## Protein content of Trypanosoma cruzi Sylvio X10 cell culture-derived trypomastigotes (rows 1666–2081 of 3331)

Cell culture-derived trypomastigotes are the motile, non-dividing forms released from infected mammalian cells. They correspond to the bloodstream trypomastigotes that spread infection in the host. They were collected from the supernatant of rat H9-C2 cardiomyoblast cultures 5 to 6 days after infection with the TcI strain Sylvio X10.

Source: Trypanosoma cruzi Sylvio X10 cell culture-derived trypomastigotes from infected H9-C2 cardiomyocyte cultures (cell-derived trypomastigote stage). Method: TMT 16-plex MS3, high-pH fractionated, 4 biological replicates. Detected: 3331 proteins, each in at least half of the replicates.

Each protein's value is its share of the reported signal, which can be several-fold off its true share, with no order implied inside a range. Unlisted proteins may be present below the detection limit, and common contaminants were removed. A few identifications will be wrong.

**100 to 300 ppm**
Gene,Protein id,Description
TCDM_06281,V5BLG2,Uncharacterized protein

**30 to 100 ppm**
Gene,Accession,Protein
C3747_101g163,A0A2V2WGL6,Putative kinesin-like protein
C3747_103g120,A0A2V2WF91,Flagellum attachment zone protein 14
C3747_103g77,A0A2V2WGK3,Putative Thioesterase superfamily
C3747_10g328,A0A2V2XH33,NADAR domain-containing protein
C3747_10g640,A0A2V2XEB8,MsrB domain-containing protein
C3747_111g832c,A0A2V2WJ17,Uncharacterized protein
C3747_120g594c,A0A2V2WCM1,Uncharacterized protein
C3747_126g141,A0A2V2WDF7,Target of rapamycin (TOR) kinase 1
C3747_12g339,A0A2V2XD82,Putative U5 small nuclear ribonucleoprotein component
C3747_13g183,A0A2V2XCH2,Nodulin-like domain-containing protein
C3747_147g87,A0A2V2W7X0,Conserved oligomeric Golgi complex subunit 8
C3747_150g10,A0A2V2W821,200 kDa antigen p200
C3747_18g185,A0A2V2XFM6,Uncharacterized protein
C3747_191g46,A0A2V2W350,Putative transmembrane protein
C3747_199g4,A0A2V2VYP4,Putative cation-transporting ATPase
C3747_19g123,A0A2V2VQT4,Putative selenophosphate synthetase
C3747_19g162,A0A2V2XAR4,Putative mitochondrial intermediate peptidase
C3747_19g182,A0A2V2XAT3,Ribosome assembly factor mrt4
C3747_19g72,A0A2V2X9Q7,Kinetoplast DNA-associated protein
C3747_1g43,A0A2V2XLZ1,FCP1 homology domain-containing protein
C3747_1g681,A0A2V2XN29,Putative pre-rRNA-processing protein PNO1
C3747_220g69,A0A2V2VT18,Uncharacterized protein
C3747_22g57,A0A2V2X717,IQ and ubiquitin-like domain-containing protein
C3747_230g57,A0A2V2VPF9,Spindle pole body component
C3747_23g342,A0A2V2X6J2,ubiquitinyl hydrolase 1
C3747_24g19,A0A2V2X6Z5,tRNA-dihydrouridine(47) synthase
C3747_273g32,A0A2V2VF10,Putative retrotransposon hot spot protein (RHS)
C3747_29g206,A0A2V2X3M1,TPR protein
C3747_29g243,A0A2V2X4J3,Putative Alpha/beta hydrolase family
C3747_2g300,A0A2V2XMF2,Putative mitochondrial carrier protein
C3747_2g43,A0A2V2XMQ0,RING-type E3 ubiquitin transferase
C3747_2g483,A0A2V2XN87,Putative ribosome biogenesis protein
C3747_2g535,A0A2V2XN46,AP complex subunit sigma
C3747_2g628,A0A2V2XMT2,Outer arm dynein light chain 7
C3747_32g278,A0A2V2X2M2,Putative cytochrome b-domain protein
C3747_333g106c,A0A2V2V0R2,Uncharacterized protein
C3747_33g114,A0A2V2X829,Putative small GTPase
C3747_33g123,A0A2V2X311,tRNA (adenine(58)-N(1))-methyltransferase non-catalytic subunit TRM6
C3747_33g1455c,A0A2V2X1R6,Uncharacterized protein
C3747_42g157,A0A2V2X136,mitogen-activated protein kinase kinase
C3747_435g2,A0A2V2UZ34,Uncharacterized protein
C3747_45g247,A0A2V2WWZ3,J domain-containing protein
C3747_47g117,A0A2V2WWK4,UBX domain-containing protein
C3747_47g127,A0A2V2WZ46,Uncharacterized protein
C3747_4g713,A0A2V2XJ73,Uncharacterized protein
C3747_501g7,A0A2V2UVD0,Putative cystathionine beta-synthase
C3747_547g6,A0A2V2UQU8,Uncharacterized protein
C3747_54g217,A0A2V2WZW8,Uncharacterized protein
C3747_57g54,A0A2V2WT18,PDZ domain-containing protein
C3747_58g59c,A0A2V2VPD0,Putative RNA-binding protein
C3747_60g169,A0A2V2WRR4,Uncharacterized protein
C3747_60g68,A0A2V2WRZ2,guanylate kinase
C3747_62g150,A0A2V2WXG5,Uncharacterized protein
C3747_65g65,A0A2V2WQV1,Uncharacterized protein
C3747_69g153,A0A2V2WQA6,Nucleolar pre-ribosomal-associated protein 1 C-terminal domain-containing protein
C3747_6g520,A0A2V2XNX7,DNA-(apurinic or apyrimidinic site) endonuclease
C3747_73g316c,A0A2V2XMT5,Putative ribosomal protein L24
C3747_83g82,A0A2V2WKD3,Uncharacterized protein
C3747_89g172,A0A2V2WKV4,Importin subunit alpha
C3747_89g850c,A0A2V2WJF6,Small nuclear ribonucleoprotein E
C3747_91g74,A0A2V2UXP2,Putative RNA editing complex protein
C3747_98g164,A0A2V2WGI9,DNA-directed RNA polymerase subunit beta
C3747_9g249,A0A2V2XFM7,Putative glycosomal transporter (GAT3)
C3747_9g256,A0A2V2XHH7,Putative radial spoke protein 3
C3747_9g355,A0A2V2XFK1,Leucine-rich repeat protein
C4B63_102g43,A0A2V2USI0,Hypoxanthine phosphoribosyltransferase
C4B63_104g103,A0A2V2UUY8,Putative zinc transporter
C4B63_105g68,A0A2V2URI2,Putative retrotransposon hot spot (RHS) protein
C4B63_10g126,A0A2V2VSG6,Uncharacterized protein
C4B63_10g303,A0A2V2VRU5,Transmembrane 9 superfamily member
C4B63_10g416,A0A2V2VSC4,Uncharacterized protein
C4B63_10g451,A0A2V2VU94,Phosphate transporter
C4B63_10g453,A0A2V2VRD4,Putative ABC transporter
C4B63_10g489,A0A2V2VUQ2,Arf-GAP domain-containing protein
C4B63_10g497,A0A2V2VR96,Protein transport protein Sec24A
C4B63_10g507,A0A2V2VRH9,Plastid-encoded RNA polymerase subunit alpha
C4B63_111g29,A0A2V2URA8,UBX domain-containing protein
C4B63_116g18,A0A2V2URC8,Glutamate--cysteine ligase
C4B63_11g98,A0A2V2VSF3,TRF-Interacting Factor 2
C4B63_121g43,A0A2V2UQS4,Putative mucin TcMUCII
C4B63_12g253,A0A2V2VQ55,Putative GTP-binding protein
C4B63_12g315,A0A2V2VSJ1,MPN domain-containing protein
C4B63_133g44,A0A2V2UPV0,Putative 60S ribosomal protein L14
C4B63_133g50,A0A2V2UPR8,Flagellar Member 3
C4B63_138g38,A0A2V2US03,Uncharacterized protein
C4B63_13g160,A0A2V2VPA1,"Putative 6-phosphofructo-2-kinase/fructose-2,6-bisphosphatase, putative"
C4B63_13g240,A0A2V2VQQ0,Uncharacterized protein
C4B63_147g59,A0A2V2UR81,Trafficking protein particle complex subunit
C4B63_148g33,A0A2V2UR64,Uncharacterized protein
C4B63_14g103,A0A2V2VTW7,AP complex subunit beta
C4B63_14g17,A0A2V2VNG1,Putative small G-protein
C4B63_14g218,A0A2V2VRI4,Pentacotripeptide-repeat region of PRORP domain-containing protein
C4B63_150g36,A0A2V2UR70,Putative membrane-bound acid phosphatase 2
C4B63_15g19,A0A2V2VMR6,Putative NADH-dependent fumarate reductase
C4B63_15g7,A0A2V2VSZ6,Protein kinase domain-containing protein
C4B63_164g14,A0A2V2URC9,"Putative trans-sialidase, Group II"
C4B63_164g41,A0A2V2UM22,"Putative dynein light chain 2B, cytoplasmic"
C4B63_16g157,A0A2V2VPJ8,Cilia- and flagella-associated protein 53
C4B63_16g161,A0A2V2VLN0,STAS domain-containing protein
C4B63_16g293,A0A2V2VLN4,"Putative inositol 1,4,5-trisphosphate receptor"
C4B63_174g6,A0A2V2ULR8,Putative mucin TcMUCII
C4B63_175g16,A0A2V2UM91,Pre-mRNA-processing factor 19
C4B63_17g103,A0A2V2VLF3,Putative kinetoplast polyadenylation/uridylation factor 2
C4B63_17g108,A0A2V2VP26,Putative ABC transporter
C4B63_17g171,A0A2V2VKY5,adenylate cyclase
C4B63_17g198,A0A2V2VL77,DUF4200 domain-containing protein
C4B63_17g71,A0A2V2UHJ7,ethanolamine-phosphate cytidylyltransferase
C4B63_18g1144c,A0A2V2VQU1,Succinate dehydrogenase cytochrome B subunit
C4B63_18g153,A0A2V2VMU0,T-complex protein 11
C4B63_18g173,A0A2V2VKA9,Uncharacterized protein
C4B63_18g308,A0A2V2VJL5,sphinganine-1-phosphate aldolase
C4B63_193g13,A0A2V2UKU3,Nodulin-like domain-containing protein
C4B63_19g140,A0A2V2VIX8,Putative elongation factor 2
C4B63_19g186,A0A2V2VJG5,TATA-binding protein interacting (TIP20) domain-containing protein
C4B63_19g207,A0A2V2VIN5,Putative calpain-like cysteine peptidase
C4B63_1g786,A0A2V2W414,Putative mucin TcMUCII
C4B63_1g986,A0A2V2W3U4,Mucin-associated surface protein (MASP)
C4B63_208g24,A0A2V2UNI8,Putative nucleoporin (NUP54/57)
C4B63_208g37,A0A2V2UNH6,Putative kinetoplast DNA-associated protein
C4B63_20g154,A0A2V2VHQ1,Flagellar Member 7
C4B63_20g61,A0A2V2VI85,Uncharacterized protein
C4B63_212g15,A0A2V2UK26,PDZ domain-containing protein
C4B63_21g249,A0A2V2VHD3,Putative nucleoside phosphatase
C4B63_21g251,A0A2V2VGZ0,Uncharacterized protein
C4B63_21g87,A0A2V2VHL8,ZC3H15/TMA46 family C-terminal domain-containing protein
C4B63_22g292,A0A2V2VG72,Putative deoxyhypusine synthase
C4B63_22g68,A0A2V2VIC4,Putative rRNA biogenesis protein
C4B63_22g71,A0A2V2VG79,Hikeshi-like C-terminal domain-containing protein
C4B63_22g87,A0A2V2VJ63,Transcription elongation factor 1 homolog
C4B63_230g26,A0A2V2UMD7,Threonylcarbamoyl-AMP synthase
C4B63_233g12,A0A2V2UK32,Putative rRNA processing protein
C4B63_235g10,A0A2V2UJY7,Transmembrane protein
C4B63_23g131,A0A2V2VIK0,Protein farnesyltransferase/geranylgeranyltransferase type-1 subunit alpha
C4B63_23g213,A0A2V2VLG5,Nucleoporin
C4B63_23g218,A0A2V2VFA5,Uncharacterized protein
C4B63_23g234,A0A2V2VFE8,Putative inosine-adenosine-guanosine-nucleosidehydrolase
C4B63_23g40,A0A2V2VEZ3,Putative mitochondrial protein 99
C4B63_23g72,A0A2V2VFT0,Uncharacterized protein
C4B63_241g7,A0A2V2UJT7,Putative ribonuclease inhibitor-like protein
C4B63_24g191,A0A2V2VF36,Deoxyhypusine hydroxylase
C4B63_24g194,A0A2V2VES5,Putative microtubule-associated protein
C4B63_24g287,A0A2V2VEF1,"Putative trans-sialidase, Group V"
C4B63_253g14,A0A2V2UIN8,Uncharacterized protein
C4B63_25g317,A0A2V2VE11,Putative threonine synthase
C4B63_26g126,A0A2V2VDR5,Putative retrotransposon hot spot (RHS) protein
C4B63_26g188,A0A2V2VDT1,Prostaglandin F2alpha synthase
C4B63_26g267,A0A2V2VDU5,Sulfhydryl oxidase
C4B63_271g10,A0A2V2UI95,"Hook complex protein, conserved"
C4B63_27g197,A0A2V2VGG4,Uncharacterized protein
C4B63_27g208,A0A2V2VCZ8,RING-type domain-containing protein
C4B63_28g48,A0A2V2VC55,Putative transcription elongation factor
C4B63_28g67,A0A2V2VBU2,SET domain-containing protein
C4B63_28g80,A0A2V2VFQ6,Putative DnaJ chaperone protein
C4B63_29g175,A0A2V2VC96,Uncharacterized protein
C4B63_29g179,A0A2V2VE39,V-type proton ATPase subunit
C4B63_29g328,A0A2V2VBC4,"Putative trans-sialidase, Group VI"
C4B63_2g1360c,A0A2V2W1V7,Glycine cleavage system H protein
C4B63_2g350,A0A2V2W2W6,Putative Lsm12 protein
C4B63_2g362,A0A2V2W3M2,PH domain-containing protein
C4B63_2g383,A0A2V2W232,Putative RNA editing complex protein MP46
C4B63_2g436,A0A2V2W866,Present in the outer mitochondrial membrane proteome 11
C4B63_2g92,A0A2V2W1I0,Uncharacterized protein
C4B63_30g174,A0A2V2VB90,Tetratricopeptide repeat
C4B63_30g231,Q8T5T8,Bifunctional dihydrofolate reductase-thymidylate synthase
C4B63_31g169,A0A2V2VEF7,VWFA domain-containing protein
C4B63_31g447c,A0A2V2VAP9,Putative ADG1-like protein
C4B63_31g46,A0A2V2VAM6,Structural maintenance of chromosomes protein
C4B63_32g21,A0A2V2VDN9,START domain-containing protein
C4B63_32g256,A0A2V2VCF0,Uncharacterized protein
C4B63_32g47,A0A2V2VAH4,RRM domain-containing protein
C4B63_32g50,A0A2V2VCG8,Thioredoxin-like fold domain-containing protein
C4B63_33g143,A0A2V2VA56,Putative SPFH domain / Band 7 family protein
C4B63_33g380,A0A2V2VC15,Mucin-associated surface protein (MASP)
C4B63_37g414,A0A2V2VA57,Putative retrotransposon hot spot (RHS) protein
C4B63_37g419,A0A2V2V7Y4,Putative retrotransposon hot spot (RHS) protein
C4B63_39g354,A0A2V2V7B2,EF-hand domain-containing protein
C4B63_42g193,A0A2V2VBE4,Putative ama1 protein
C4B63_42g82,A0A2V2V833,Putative RNA-binding protein
C4B63_442g10,A0A2V2UGA2,Cilia- and flagella-associated protein 299
C4B63_44g118,A0A2V2V4X1,Uncharacterized protein
C4B63_46g39,A0A2V2V5Y1,Putative ABC transporter
C4B63_46g86,A0A2V2V9M1,DUF155 domain-containing protein
C4B63_47g125,A0A2V2V3Z2,Putative trans-sialidase
C4B63_48g23,A0A2V2V351,nicotinate phosphoribosyltransferase
C4B63_48g25,A0A2V2V2E6,WW domain-containing protein
C4B63_49g685c,A0A2V2V2K7,snRNP core protein D1
C4B63_4g175,A0A2V2W0F1,Putative ras-related protein Rab21
C4B63_4g459,A0A2V2W451,DUF6787 domain-containing protein
C4B63_4g473,A0A2V2VYN0,CYTH domain-containing protein
C4B63_4g87,A0A2V2W043,MORN repeat-containing protein 3
C4B63_50g6,A0A2V2V261,Conserved oligomeric Golgi complex subunit 7
C4B63_51g98,A0A2V2V495,Guanine nucleotide-binding protein subunit beta-like protein
C4B63_52g164,A0A2V2V1F8,Uncharacterized protein
C4B63_52g30,A0A2V2V0V5,Uncharacterized protein
C4B63_52g32,A0A2V2V1J5,Putative ADP/ATP translocase
C4B63_52g35,A0A2V2V210,RNA uridylyltransferase
C4B63_54g172,A0A2V2V4H8,Coatomer subunit zeta
C4B63_55g181,A0A2V2V458,Flagellar Member 3
C4B63_55g246c,A0A2V2V6F0,LSM domain-containing protein
C4B63_56g151,A0A2V2UZE7,Uncharacterized protein
C4B63_57g101,A0A2V2V025,ENTH domain-containing protein
C4B63_58g144,A0A2V2V295,Tetratricopeptide repeat protein
C4B63_58g58,A0A2V2UZX0,Leucine-rich repeat protein (LRRP)
C4B63_61g133,A0A2V2UYH0,Putative kinesin
C4B63_61g20,A0A2V2UZ80,Putative vesicle transport v-SNARE protein
C4B63_62g102,A0A2V2UXZ3,"Putative trans-sialidase, Group II"
C4B63_63g41,A0A2V2UYF1,"Putative replication factor C, subunit 3"
C4B63_64g115,A0A2V2V3Q3,Uncharacterized protein
C4B63_67g26,A0A2V2V198,"Putative trans-sialidase, Group II"
C4B63_6g139,A0A2V2VW79,Putative NADPH--cytochrome P450 reductase
C4B63_6g206,A0A2V2VWH7,Uncharacterized protein
C4B63_6g487,A0A2V2VX08,Uncharacterized protein
C4B63_6g499,A0A2V2W1U9,Protein kinase domain-containing protein
C4B63_6g500,A0A2V2VYS2,Putative dynein heavy chain
C4B63_70g572c,A0A2V2UZE3,Putative cytochrome b5
C4B63_75g84,A0A2V2UYL3,"Putative trans-sialidase, Group VII"
C4B63_76g58,A0A2V2UYI4,Tripartite attachment complex protein 102
C4B63_78g28,A0A2V2UY64,RNA-binding protein
C4B63_78g39,A0A2V2UZI5,Putative RNA-editing complex protein
C4B63_78g45,A0A2V2UVZ7,EF-hand domain-containing protein
C4B63_7g146,A0A2V2VVA7,Uncharacterized protein
C4B63_7g325,A0A2V2VVJ1,Putative ankyrin
C4B63_7g376,A0A2V2VXX5,Uncharacterized protein
C4B63_80g16,A0A2V2UVF6,Uncharacterized protein
C4B63_81g40,A0A2V2UVK3,RNA helicase
C4B63_82g79,A0A2V2UXG0,tryptophan--tRNA ligase
C4B63_87g8,A0A2V2UTG8,Putative glutamamyl carboxypeptidase
C4B63_8g472,A0A2V2VTN5,DNA helicase
C4B63_8g490,A0A2V2VV96,RRM domain-containing protein
C4B63_8g509,A0A2V2VTN8,Cilia- and flagella-associated protein 61 N-terminal domain-containing protein
C4B63_8g522,A0A2V2VTI5,Importin N-terminal domain-containing protein
C4B63_8g557,A0A2V2VTI7,Uncharacterized protein
C4B63_90g55,A0A2V2UU44,Putative TPR-repeat protein
C4B63_95g55,A0A2V2UYK8,Putative ubiquitin-like protein
C4B63_9g219,A0A2V2VSW2,protein-tyrosine-phosphatase
C4B63_9g293,A0A2V2VSY2,Alpha-MPP
ECC02_000417,A0A7J6YHP7,EF-hand domain-containing protein
ECC02_000697,A0A7J6YI99,Succinate dehydrogenase subunit
ECC02_001539,A0A7J6YFI1,Retrotransposon hot spot protein N-terminal domain-containing protein
ECC02_001677,A0A7J6YEW0,Protein kinase domain-containing protein
ECC02_001915,A0A7J6YEF6,Intraflagellar transport protein 57/55
ECC02_002376,A0A7J6YD41,TATA-binding protein interacting (TIP20) domain-containing protein
ECC02_003877,A0A7J6Y9S0,C3H1-type domain-containing protein
ECC02_003939,A0A7J6Y972,Thioredoxin domain-containing protein
ECC02_007216,A0A7J6Y0Y4,BTB domain-containing protein
ECC02_007231,A0A7J6XZD5,Sialidase domain-containing protein
ECC02_009284,A0A7J6XTF3,Electon transport protein SCO1/SCO2
ECC02_009756,A0A7J6XSB9,Long-chain-fatty-acid-CoA ligase protein
ECC02_010276,A0A7J6XRX3,ODAD1 central coiled coil region domain-containing protein
G0Z1J9,G0Z1J9,Flagellum-adhesion glycoprotein
M4H2K1,M4H2K1,cysteine--tRNA ligase
MOQ_000380,K2MVW9,"Aspartate aminotransferase, mitochondrial, putative"
MOQ_000477,K2PEB6,Uncharacterized protein
MOQ_001810,K2NFB9,Serine aminopeptidase S33 domain-containing protein
MOQ_003156,K2N0P8,"Serine/threonine protein kinase, putative,protein kinase, putative"
MOQ_004550,K2N0Z6,"Vesicle-associated membrane protein, putative"
MOQ_004871,K2N912,J domain-containing protein
MOQ_005889,K2M5W0,Uncharacterized protein
MOQ_006546,K2MRJ0,Enkurin domain-containing protein
MOQ_009306,K2LW95,"NADP-dependent alcohol hydrogenase, putative"
Tc00.1047053503453.30,Q4D8K4,"60S ribosomal protein L30, putative"
Tc00.1047053503669.20,Q4CPA6,Uncharacterized protein
Tc00.1047053505999.70,Q4DNW0,Uncharacterized protein
Tc00.1047053506227.110,Q4DSV9,Uncharacterized protein
Tc00.1047053506289.40,Q4DVZ8,Uncharacterized protein
Tc00.1047053506367.100,Q4DFW5,Uncharacterized protein
Tc00.1047053506457.10,Q4DGA5,Methionine aminopeptidase 2
Tc00.1047053506475.130,Q4DS37,Uncharacterized protein
Tc00.1047053506625.210,Q4DUC1,HMG box domain-containing protein
Tc00.1047053506733.50,Q4DIH7,"Actin-like protein, putative"
Tc00.1047053506753.150,Q4DLX6,Rhodanese domain-containing protein
Tc00.1047053506871.40,Q4DNK9,Bardet-Biedl syndrome 9 protein
Tc00.1047053506885.14,Q4DXW6,Ribosomal protein L37
Tc00.1047053506885.390,Q4E4G2,AMP deaminase
Tc00.1047053506925.190,Q4E4M8,Prefoldin subunit 4
Tc00.1047053506943.130,Q4DCN1,Uncharacterized protein
Tc00.1047053507053.140,Q4DTJ1,Uncharacterized protein
Tc00.1047053507053.30,Q4DTK2,UfSP1/2/DUB catalytic domain-containing protein
Tc00.1047053507677.50,Q4DQL2,Uncharacterized protein
Tc00.1047053507897.20,Q4CXF7,Squalene synthase
Tc00.1047053508257.150,Q4DX43,Small nuclear ribonucleoprotein Sm D3
Tc00.1047053508465.120,Q4DHU5,"Syntaxin, putative"
Tc00.1047053508661.34,Q4CX02,Mitochondrial ATP synthase epsilon chain
Tc00.1047053508837.74,Q4DUG2,"Small GTP-binding protein Rab18, putative"
Tc00.1047053508909.140,Q4E1L3,Uncharacterized protein
Tc00.1047053508989.110,Q4DAD0,Uncharacterized protein
Tc00.1047053509157.60,Q4DTE0,"1-acyl-sn-glycerol-3-phosphate acyltransferase, putative"
Tc00.1047053509213.70,Q4DGY1,Ribulose-phosphate 3-epimerase
Tc00.1047053509215.10,Q4D2H0,DNA polymerase
Tc00.1047053509331.74,Q4DQY2,Uncharacterized protein
Tc00.1047053509627.40,Q4CY99,Uncharacterized protein
Tc00.1047053509671.110,Q4DJZ1,Uncharacterized protein
Tc00.1047053509685.40,Q4D095,"Trans-sialidase, putative"
Tc00.1047053509767.70,Q4DSC7,V-type proton ATPase subunit a
Tc00.1047053509793.10,Q4CY64,"Kinetoplast DNA-associated protein, putative"
Tc00.1047053509857.10,Q4D2J8,Swiss Army Knife RNA repair protein HAD domain-containing protein
Tc00.1047053509859.10,Q4D4Y3,BAR domain-containing protein
Tc00.1047053509999.70,Q4DKK7,Uncharacterized protein
Tc00.1047053510043.59,Q4CZZ2,Uncharacterized protein
Tc00.1047053510329.170,Q4E3J6,Importin N-terminal domain-containing protein
Tc00.1047053510377.134,Q4E3V5,"Mucin-associated surface protein (MASP), putative"
Tc00.1047053510575.20,Q4DLW2,Uncharacterized protein
Tc00.1047053510877.110,Q4DPU8,Vps52 coiled-coil domain-containing protein
Tc00.1047053511001.60,Q4DZ37,"Protein kinase, putative"
Tc00.1047053511025.10,Q4DD42,Cytoplasmic dynein 2 light intermediate chain 1
Tc00.1047053511281.59,Q4D9Z5,Signal recognition particle subunit SRP19
Tc00.1047053511385.100,Q4DKG7,Uncharacterized protein
Tc00.1047053511511.159,Q4DT67,"Zinc-finger protein, putative"
Tc00.1047053511585.20,Q4E180,RNA ligase (ATP)
Tc00.1047053511727.50,Q4DY53,Uncharacterized protein
Tc00.1047053511737.50,Q4D5Z1,Leucine-rich repeat protein (LRRP)
TC3_47I12.8,Q8T2W9,TC3_47I12.8
TCDM_00017,V5BCM4,SET domain-containing protein
TCDM_00039,V5DUH5,Uncharacterized protein
TCDM_00155,V5BCW9,ATP-dependent RNA helicase
TCDM_00189,V5BY50,glycerol kinase
TCDM_00500,V5BBT6,t-SNARE coiled-coil homology domain-containing protein
TCDM_00502,V5DTI3,non-specific serine/threonine protein kinase
TCDM_00582,V5C0Y9,GRIP domain-containing protein
TCDM_00730,V5BRW7,Large ribosomal subunit protein uL4m
TCDM_01016,V5BQU2,CTP synthase
TCDM_01263,V5BUE4,Uncharacterized protein
TCDM_01274,V5BPU6,Nicalin
TCDM_01282,V5DQZ5,Glucosidase 2 subunit beta
TCDM_01337,V5BZC0,Uncharacterized protein
TCDM_01425,V5BU30,Ras-related protein Rab-28
TCDM_01445,V5B8Z9,p1/s1 nuclease
TCDM_01526,V5DQT5,Rac serine-threonine kinase
TCDM_01575,V5BP80,ATP synthase regulation protein NCA2
TCDM_01633,V5DQE7,Present in the outer mitochondrial membrane proteome 13
TCDM_01713,V5B873,Calcium-transporting ATPase
TCDM_01736,V5BNU1,NadR/Ttd14 AAA domain-containing protein
TCDM_01806,V5BTL6,Uncharacterized protein
TCDM_01841,V5BNE9,Transmembrane protein
TCDM_02125,V5BX46,MINDY deubiquitinase domain-containing protein
TCDM_02253,V5BS24,Cell division control protein 73 C-terminal domain-containing protein
TCDM_02461,V5DMT5,Ubiquitin carboxyl-terminal hydrolase
TCDM_02558,V5BLI8,Cytoskeleton associated protein
TCDM_02632,V5BVX5,MORN repeat-containing protein 5
TCDM_02809,V5BKV7,Ubiquitin-like domain-containing protein
TCDM_02918,V5DLN7,Dispersed protein family protein 1 (DGF-1)
TCDM_03128,V5BUD4,DNA topoisomerase 2
TCDM_03134,V5BUD9,EF-hand domain-containing protein
TCDM_03179,V5B4D8,TATA-binding protein interacting (TIP20) domain-containing protein
TCDM_03461,V5B3J6,"Hook complex protein, conserved"
TCDM_03616,V5BNH8,Pyroglutamyl-peptidase I (PGP)
TCDM_03836,V5DJ24,Trichohyalin-plectin-homology domain-containing protein
TCDM_03843,V5DJ29,Cyclophilin
TCDM_03998,V5BMH9,(d)CMP kinase
TCDM_04050,V5BRS6,Deoxyhypusine synthase
TCDM_04055,V5BRT1,Conserved oligomeric Golgi complex subunit 6
TCDM_04160,V5DI82,Mitochondrial RNA binding complex 1 subunit
TCDM_04237,V5BRG3,Uncharacterized protein
TCDM_04247,V5BHE6,Peroxisomal membrane protein PEX14
TCDM_04320,V5B1R9,DRBM domain-containing protein
TCDM_04343,V5BLF3,Uncharacterized protein
TCDM_04359,V5B1E9,Uncharacterized protein
TCDM_04448,V5BQS6,Uncharacterized protein
TCDM_04471,V5B0W6,C3H1-type domain-containing protein
TCDM_04489,V5BGF1,Uncharacterized protein
TCDM_04558,V5DH50,C3H1-type domain-containing protein
TCDM_04591,V5DH70,Uncharacterized protein
TCDM_04711,V5B0F8,Uncharacterized protein
TCDM_04779,V5BPT3,Chromatin binding protein
TCDM_04803,V5BKC9,Abnormal spindle-like microcephaly-associated protein ASH domain-containing protein
TCDM_04832,V5DGC7,Cilia- and flagella-associated protein 300
TCDM_04953,V5AZY0,Uncharacterized protein
TCDM_05134,V5DFP2,UTP-monosaccharide-1-phosphate uridylyltransferase
TCDM_05171,V5BJH0,Inositol-1-monophosphatase
TCDM_05371,V5BJ44,Signal recognition particle subunit SRP72
TCDM_05440,V5AZ01,Protein kinase
TCDM_05557,V5BDX9,ATP-dependent RNA helicase
TCDM_05642,V5AY62,Uncharacterized protein
TCDM_05996,V5BM85,Trans-sialidase
TCDM_06084,V5AXC5,Ubiquitin-like domain-containing protein
TCDM_06206,V5BLJ2,Fatty acyl CoA synthetase 2
TCDM_06219,V5BLJ9,DNA-damage inducible protein DDI1-like protein
TCDM_06490,V5BBV3,PIH1D1/2/3 CS-like domain-containing protein
TCDM_06548,V5BKW5,"Dolichyl-P-Man:GDP-Man5GlcNAc2-PP-dolichyl alpha-1,3-mannosyltransferase"
TCDM_06598,V5DCD0,Retrotransposon hot spot (RHS) protein
TCDM_06738,V5AW13,Regulatory subunit of protein kinase a-like protein
TCDM_06823,V5AVR5,SEP domain-containing protein
TCDM_06824,V5DBT5,Carnitine O-palmitoyltransferase II
TCDM_07007,V5DBH6,Uncharacterized protein
TCDM_07010,V5BAV6,HMG box domain-containing protein
TCDM_07304,V5BA93,Uracil phosphoribosyltransferase
TCDM_07377,V5BEV5,Trichohyalin
TCDM_07811,V5B964,Large ribosomal subunit protein uL29m
TCDM_08155,V5D8S7,Glycosomal membrane protein
TCDM_08273,V5BCK1,Nuclear pore protein
TCDM_08279,V5BCK5,Acid phosphatase
TCDM_08397,V5ASF1,Uncharacterized protein
TCDM_08492,V5BGQ7,BRCT domain-containing protein
TCDM_09034,V5BFJ0,Uncharacterized protein
TCDM_09440,V5B5G8,Poly(A) export protein
TCDM_09575,V5D5I6,Trichohyalin
TCDM_10054,V5B8F4,Uncharacterized protein
TCDM_10094,V5BCW4,Nucleoporin NSP1-like C-terminal domain-containing protein
TCDM_10294,V5B3D2,Transcription elongation factor SPT6
TCDM_10531,V5D2X9,p-nitrophenylphosphatase
TCDM_11325,V5B0Q8,Hexosyltransferase
TCDM_11487,V5D0I2,Neutral sphingomyelinase activation associated factor-like protein
TCDM_13219,V5CIW9,Trans-sialidase
TCDM_13772,V5B4N0,Uncharacterized protein
TCDM_13774,V5AUZ7,Uncharacterized protein
TCDM_13787,V5BP22,Peptidyl-prolyl cis-trans isomerase
TCDM_13865,V5B8I1,Nucleoplasmin-like domain-containing protein
TCDM_13977,V5BSV4,inorganic diphosphatase
TCDM_13978,V5DP02,Translation machinery associated TMA7
TCDM_14166,V5DR87,Clathrin heavy chain
TCDM_14369,V5BFY9,Ubiquitin
TCDM_14444,V5BFM1,Vesicle-associated membrane protein
TCDM_14490,V5B8J0,QA-SNARE protein
TCDM_14514,V5BGQ6,RNA polymerase-like protein
TCTS-154,Q26964,Trans-sialidase